## Phosphorylation sites in a Synechocystis sp. PCC 6803 spkB mutant versus wild type at high CO2

SpkB, encoded by slr1697, is one of about a dozen serine/threonine protein kinases in the cyanobacterium Synechocystis sp. PCC 6803. It was inactivated by inserting an antibiotic-resistance cassette into the gene. Mutant and wild-type cells were grown at 5% CO2, and phosphopeptides were enriched on titanium dioxide from whole-cell digests. The two strains were compared by dimethyl labelling.

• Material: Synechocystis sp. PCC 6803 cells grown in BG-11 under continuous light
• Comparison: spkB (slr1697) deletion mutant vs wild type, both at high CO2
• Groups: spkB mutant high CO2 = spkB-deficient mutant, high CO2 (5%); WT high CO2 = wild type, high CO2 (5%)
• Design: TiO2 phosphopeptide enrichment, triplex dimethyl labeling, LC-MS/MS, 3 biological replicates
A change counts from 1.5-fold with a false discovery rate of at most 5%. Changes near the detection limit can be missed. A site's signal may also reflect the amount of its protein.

Of 67 phosphorylation sites compared, 4 were higher and 13 lower in “spkB mutant high CO2” than in “WT high CO2”.

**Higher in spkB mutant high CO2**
• Photosystem I reaction center subunit II (psaD T2) [P19569] — 5.3×, 2/2 agree, q=0.02
• Allophycocyanin alpha chain (apcA T31) [Q01951] — 3.3×, 3/3 agree, q=0.006
• Response regulator Rre1 (rre1 T161) [P72781] — 3×, 2/2 agree, q=0.03
• two-component hybrid sensor and regulator (slr0322 T357) — 2.5×, 2/2 agree, q=0.04

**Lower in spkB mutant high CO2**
• Uncharacterized protein sll0103 (sll0103 T344) [Q55874] — 8.9×, 3/3 agree, q=0.0007
• Uncharacterized protein sll0103 (sll0103 T349) [Q55874] — 6.6×, 3/3 agree, q=0.006
• Carboxysome assembly protein CcmM (ccmM T358) [P72758] — 4.8×, 3/3 agree, q=0.003
• Uncharacterized protein sll0103 (sll0103 T410) [Q55874] — 4.5×, 2/2 agree, q=0.006
• Uncharacterized protein sll0103 (sll0103 T403) [Q55874] — 3.8×, 2/2 agree, q=0.01
• Nitrogen regulatory protein P-II (glnB S49) [Q55247] — 3.5×, 3/3 agree, q=0.004
• Uncharacterized protein sll0103 (sll0103 T409) [Q55874] — 3.4×, 3/3 agree, q=0.005
• Uncharacterized protein sll0103 (sll0103 T361) [Q55874] — 3.2×, 3/3 agree, q=0.003
• Uncharacterized protein sll0103 (sll0103 T369) [Q55874] — 2.9×, 3/3 agree, q=0.006
• Uncharacterized protein sll0103 (sll0103 T380) [Q55874] — 2.4×, 3/3 agree, q=0.01
• Putative ATP-dependent Clp protease proteolytic subunit-like (clpR T156) [P74466] — 2.3×, 2/2 agree, q=0.03
• Slr1686 protein (slr1686 T138) — 2.2×, 3/3 agree, q=0.01
• Large ribosomal subunit protein uL13 (rplM T121) [P73294] — 1.6×, 3/3 agree, q=0.04

A cluster of threonines on the uncharacterized protein Sll0103 is less phosphorylated in the mutant. So are T358 of the carboxysome protein CcmM and S49 of the nitrogen regulatory protein PII (GlnB). Sites on allophycocyanin alpha (T31) and PsaD (T2) are higher.